Solute carrier family 35 member F2 (SLC35F2), Homo sapiens

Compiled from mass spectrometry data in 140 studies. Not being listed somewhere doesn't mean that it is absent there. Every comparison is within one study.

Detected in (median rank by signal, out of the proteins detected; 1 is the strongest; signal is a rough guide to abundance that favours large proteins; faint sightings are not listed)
* low-grade serous ovarian cancer cells | rank 1700 of 3400 (1 study)
* HMy2.C1R cells | rank 2600 of 7700 (1 study)
* triple-negative breast cancer cells | rank 1600 of 2300 (1 study)
* blastocyst | rank 2800 of 5800 (1 study)
* KYSE-270 cells | rank 3300 of 8300 (1 study)
* hepatocyte-like cells | rank 2100 of 3300 (1 study)
* Panc-1 cells | rank 3100 of 6800 (4 studies, 2400 to 3600)
* PC-3 cells | rank 2700 of 5200 (7 studies, 810 to 4200)
* A673 cells | rank 3000 of 6300 (1 study)
* ERα-CALUX cells | rank 2600 of 4700 (1 study)
* PSN1 cells | rank 3600 of 8900 (1 study)
* H441 cells | rank 2800 of 5500 (2 studies, 1900 to 3800)
* U2OS cells | rank 3200 of 6700 (7 studies, 2800 to 6300)
* OV231 cells | rank 3400 of 7200 (1 study)
* DLD-1 cells | rank 3800 of 8900 (3 studies, 3400 to 4800)
* K562 cells | rank 3300 of 6700 (6 studies, 2700 to 4200)
* SU.86.86 cells | rank 3600 of 7900 (1 study)
* A1847 cells | rank 2700 of 4400 (1 study)
* COR-L24 cells | rank 3800 of 8500 (1 study)
* embryonic stem cells | rank 3500 of 7100 (2 studies, 3400 to 3600)
* BLM cells | rank 3700 of 7700 (1 study)
* keratinocytes | rank 3000 of 4900 (1 study)
* SNU-C5 cells (Homo sapiens with Escherichia coli) | rank 4100 of 9100 (1 study)
* NCI-H1975 cells | rank 3900 of 7900 (1 study)
* HCT116 cells | rank 3500 of 6300 (13 studies, middle half 2800 to 4300)
* SNU-C5 cells | rank 3900 of 8000 (1 study)
* HCT-15 cells | rank 3200 of 5400 (1 study)
* HT-29 cells | rank 4000 of 8300 (4 studies, 970 to 6200)
* Jurkat cells | rank 3800 of 7500 (3 studies, 3700 to 4700)
* SK-MEL-2 cells | rank 4000 of 8000 (1 study)
* SW620 cells | rank 3700 of 6700 (2 studies, 3500 to 3800)
* cultured cancer cells | rank 4100 of 8300 (1 study)
* NCI-H2030 cells | rank 4000 of 7900 (1 study)
* SW480 cells | rank 3800 of 6900 (3 studies, 3700 to 4000)
* HEK293T cells | rank 3800 of 6700 (10 studies, middle half 3300 to 5000)
* DU145 cells | rank 3600 of 6000 (1 study)
* GP2d cells | rank 3700 of 6200 (1 study)
* OVCAR-8 cells | rank 3700 of 6000 (1 study)
* SK-MEL-147 cells | rank 4200 of 8000 (1 study)
* HPAC cells | rank 3800 of 6100 (1 study)
* MIA PaCa-2 cells | rank 4200 of 7700 (2 studies, 3200 to 5300)
* HEK293 Flp-In cells | rank 4500 of 8400 (1 study)
* HEK293 cells | rank 3800 of 6100 (5 studies, 1800 to 7300)
* T-REx-293 cells | rank 4600 of 8900 (1 study)
* KG-1 cells | rank 3800 of 6000 (1 study)
* MDA-MB-468 cells | rank 5100 of 11000 (1 study)
* A549 cells (Homo sapiens with Human adenovirus C serotype 5) | rank 3700 of 5600 (1 study)
* LNCaP cells | rank 4000 of 6400 (2 studies, 2100 to 5800)
* A431 cells | rank 4500 of 7900 (1 study)
* KG-1a cells | rank 4000 of 6000 (1 study)
* MCF10A cells | rank 4800 of 8300 (2 studies, 4200 to 5300)
* MDA-MB-231 cells | rank 4600 of 7800 (4 studies, 4300 to 6200)
* Huh7 cells | rank 4400 of 7200 (1 study)
* HT-1080 cells | rank 4800 of 8200 (3 studies, 2500 to 4900)
* MEG-01 cells | rank 4600 of 7400 (1 study)
* NB4 cells | rank 4100 of 6000 (1 study)
* induced pluripotent stem cells | rank 4800 of 7900 (3 studies, 4700 to 5700)
* HMC3 cells | rank 5000 of 8200 (1 study)
* VCaP cells | rank 4700 of 7100 (1 study)
* ovarian tumor | rank 5200 of 8900 (1 study)
* MEL202 R625G-DEG cells | rank 5000 of 7900 (1 study)
* N/TERT-1 keratinocytes | rank 4700 of 6900 (1 study)
* NB1 cells | rank 5300 of 8300 (2 studies, 3500 to 7000)
* SW1463 cells | rank 5400 of 8600 (1 study)
* RKO cells | rank 5100 of 7400 (1 study)
* gastric cancer cell lines | rank 5100 of 7500 (1 study)
* GAMG cells | rank 5100 of 7400 (1 study)
* JJN-3 cells | rank 5600 of 8400 (1 study)
* HaCaT cells | rank 5600 of 8400 (1 study)
* A549 cells | rank 5500 of 8100 (5 studies, 2100 to 5800)
* HUVEC | rank 5400 of 7900 (2 studies, 4500 to 6300)
* LPS141 cells | rank 5600 of 8200 (1 study)
* Flp-In T-REx 293 cells | rank 5800 of 8300 (1 study)
* NCI-H660 cells | rank 6200 of 9500 (1 study)
* LS180 cells | rank 6900 of 11000 (1 study)
* embryoid bodies | rank 6600 of 9500 (1 study)
* 1321N1 cells | rank 7100 of 11000 (1 study)
* SK-MEL-28 cells | rank 7200 of 11000 (1 study)
* iPSC-derived cardiomyocytes | rank 7400 of 11000 (1 study)

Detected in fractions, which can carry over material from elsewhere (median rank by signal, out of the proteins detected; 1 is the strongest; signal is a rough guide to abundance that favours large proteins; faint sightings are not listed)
* P493-6 cells, membranes | rank 490 of 2700 (1 study)
* neuroblastoma xenograft, plasma membrane | rank 950 of 4400 (1 study)
* A549 cells, early endosomes (Homo sapiens with Influenza A virus) | rank 1300 of 7400 (1 study)
* NB-EBC1 cells, plasma membrane | rank 1100 of 5000 (1 study)
* AMO-1 cells, cell surface | rank 970 of 3400 (1 study)
* U2OS cells, mitochondrial membranes | rank 1000 of 3600 (1 study)
* SK-N-AS cells, plasma membrane | rank 1200 of 4400 (1 study)
* A549 cells, late endosomes (Homo sapiens with Influenza A virus) | rank 1800 of 7200 (1 study)

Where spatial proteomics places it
* Golgi apparatus, including endosome and lysosome | HCC827 cells, MCF7 cells
* plasma membrane | A549 cells

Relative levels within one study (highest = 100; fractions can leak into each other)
* HCC38 cells 100, BT-20 cells 76, HCC1143 cells 71, T47D cells 68, down to CAL-51 cells 44
* MDA-MB-468 cells 100, MDA-MB-231 cells 87, HCC2157 cells 78, HCC1599 cells 62, down to BT-549 cells 52
* K562 cells 100, BLM cells 86, NCI-H1975 cells 80, Jurkat cells 80, down to MCF7 cells 29
* PANC-1 cells 100, HPAC cells 45, AsPC-1 cells 20, Panc 10.05 cells 14, down to SW1990 cells 4

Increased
* CR-1-31-B (10 nM, 36 h) vs DMSO [human A375 melanoma cells]: 1.5-fold (n=4)
* 3D culture vs 2D adherent culture, control shGFP cells [human A673 Ewing sarcoma cells]: 1.3-fold (n=3)
* 1% O2 vs 20% O2 for 7 days [primary human coronary artery endothelial cells cultured for 7 days]: quantified only in 1% O2 (n=5)
* YRDC knockdown vs control knockdown, both in high threonine medium [human GSC456 glioblastoma stem cells]: 1.5-fold (n=4)
* BRG1 knockout after 8 months vs early time point [human HCT116 colorectal cancer cells]: 1.4-fold (n=2)
* auxin-induced UPF1 depletion (24 h) vs DMSO [human HCT116 cells with auxin-inducible degron-tagged UPF1]: 1.6-fold (n=4)
* HA-tagged Orf9b expression vs mock, in wild-type cells [human HEK293 cells grown on galactose medium]: quantified only in WT Orf9b (n=4)
* LYSET knockout vs wild type [lysosomes purified from human HEK293T cells]: 8.1-fold (n=3)
* HNF4A DNA-binding domain deletion vs wild type, at day 16 [immature hepatocytes (day 16 of differentiation) derived from human embryonic stem cells]: 1.5-fold (n=4)
* iPSC 201B7 vs parental dermal fibroblasts [human induced pluripotent stem cells 201B7 vs human dermal fibroblasts HDF1388 in culture]: quantified only in iPSC (n=3)
* day 17 of differentiation vs day 0 [human induced pluripotent stem cells differentiated into keratinocytes in culture]: 1.7-fold (n=5)
* ATP6V1E1 knockdown vs non-targeting control [lysosomes isolated by Lyso-IP from human K562 CRISPRi cells (total lysosomal extract)]: 1.6-fold (n=3)
* 10 nM R1881 vs ethanol vehicle [human LNCaP cells grown in charcoal-stripped serum medium]: 7.2-fold (n=3)
* PC3 prostate cancer cells vs benign RWPE-1 cells, both in MEM [human PC3 prostate cancer cells vs human RWPE-1 benign prostate epithelial cells]: 5.8-fold (n=3)
* 12 h after enzymatic dissociation vs undissociated monolayer [human induced pluripotent stem cell-derived retinal pigment epithelium monolayers]: 1.3-fold (n=3)
* 48 h after enzymatic dissociation vs undissociated monolayer [human induced pluripotent stem cell-derived retinal pigment epithelium monolayers]: 1.4-fold (n=3)
* differentiated vs undifferentiated, wild type [human SH-SY5Y neuroblastoma cells]: 1.5-fold (n=3)
* MZ1-resistant vs parental [human SUM159 breast cancer cells]: 2.1-fold (n=4)
* chloroquine vs untreated, both in MAP1LC3B knockout [small extracellular vesicles from human triple-negative breast cancer cells]: 1.5-fold (n=2)
* 1 nM R1881 for 28 h vs DMSO [human VCaP prostate cancer cells after 2 days in hormone-deprived medium]: 1.5-fold (n=3)

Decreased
* 22Rv1 prostate cancer cells vs benign RWPE-1 cells, both in MEM [human 22Rv1 prostate cancer cells vs human RWPE-1 benign prostate epithelial cells]: 2.1-fold (n=3)
* interferon gamma vs untreated [cultured human brain endothelial cells]: 2.5-fold (n=3)
* development group (neonates and infants) vs children and adults [brain microvessels isolated from post-mortem human cortex]: 2.8-fold (n=10)
* IFNγ vs untreated [human HAP1 wild-type cells]: 1.8-fold (n=3)
* indisulam (24 h) vs DMSO [human HCT116 cells]: 3.7-fold (n=6)
* COX6B1 knockout vs wild type [human HEK293 cells]: 1.9-fold (n=3)
* MARCHF6 knockout vs non-targeting control [human HEK293T cells]: 1.6-fold (n=3)
* 25 µM mitragynine (24 h) vs DMSO vehicle [human HT-29 colorectal adenocarcinoma cells]: 2-fold (n=5)
* 10 µM DUBTAC A1 (48 h) vs DMSO [human Huh7 cells]: 1.8-fold (n=3)
* day 2 vs day 0 of neuronal differentiation [H9 human embryonic stem cells differentiating into induced neurons by NGN2 induction]: 1.3-fold (n=2)
* day 4 vs day 0 of neuronal differentiation [H9 human embryonic stem cells differentiating into induced neurons by NGN2 induction]: 1.9-fold (n=2)
* day 6 vs day 0 of neuronal differentiation [H9 human embryonic stem cells differentiating into induced neurons by NGN2 induction]: 1.7-fold (n=2)
* day 8 vs day 0 of neuronal differentiation [H9 human embryonic stem cells differentiating into induced neurons by NGN2 induction]: 2-fold (n=2); this study has 2 more such comparisons
* passage 0 vs day 17 of differentiation [human induced pluripotent stem cells differentiated into keratinocytes in culture]: 2-fold (n=5)
* RNF19B activation vs non-targeting control, both after CTL019 CAR-T cells [human JeKo-1 mantle cell lymphoma cells with CRISPR activation]: 1.5-fold (n=3)
* 100 nM crenolanib vs DMSO control [extracellular vesicles secreted by human MOLM-14 acute myeloid leukemia cells]: 1.7-fold (n=3)
* 10 nM crenolanib plus 50 nM HPI-1 vs DMSO control [extracellular vesicles secreted by human MOLM-14 acute myeloid leukemia cells]: 1.5-fold (n=3)
* long-term zinc treatment vs untreated [human PC-3 prostate cancer cells]: 1.5-fold (n=3)
* β-boswellic acid (50 µM, 48 h) vs untreated [human PC-3 prostate cancer cells]: 2-fold (n=3)

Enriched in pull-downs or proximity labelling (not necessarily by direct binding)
* x-alk-IAA probe with UV vs DMSO vehicle [neutravidin pull-downs of clicked probe-labeled proteins from human epithelial cancer cells]: quantified only in x-alk-IAA UV (n=4)
* x-alk-IAA probe with UV vs without UV [neutravidin pull-downs of clicked probe-labeled proteins from human epithelial cancer cells]: quantified only in x-alk-IAA UV (n=4)
* EGFP-MAST1 truncation mast27 pull-down vs EGFP alone [GFP-Trap pull-downs from human HEK293 cells overexpressing EGFP-tagged constructs]: quantified only in MAST1 trunc 27 (n=3)
* EGFP-MAST1 truncation mast116 pull-down vs EGFP alone [GFP-Trap pull-downs from human HEK293 cells overexpressing EGFP-tagged constructs]: quantified only in MAST1 trunc 116 (n=3)
* EGFP-MAST1 truncation mast168 pull-down vs EGFP alone [GFP-Trap pull-downs from human HEK293 cells overexpressing EGFP-tagged constructs]: quantified only in MAST1 trunc 168 (n=3)
* PRICKLE2 miniTurboID vs miniTurboID alone [streptavidin pull-downs of biotinylated proteins from human HEK293 T-REx cells expressing miniTurboID-V5]: 2.9-fold (n=5)

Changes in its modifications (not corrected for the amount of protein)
* S371 phosphorylation (Q8IXU6): 4 days vs 0 min of differentiation [human pluripotent stem cells differentiating into cerebral organoids]: 1.9-fold lower (n=4)
* S371 phosphorylation (Q8IXU6): 8 days vs 0 min of differentiation [human pluripotent stem cells differentiating into cerebral organoids]: 2.1-fold lower (n=4)
* S371 phosphorylation (Q8IXU6): MRTX1257 (72 h) vs DMSO [human SW837 colorectal cancer cells]: 1.4-fold lower (n=4)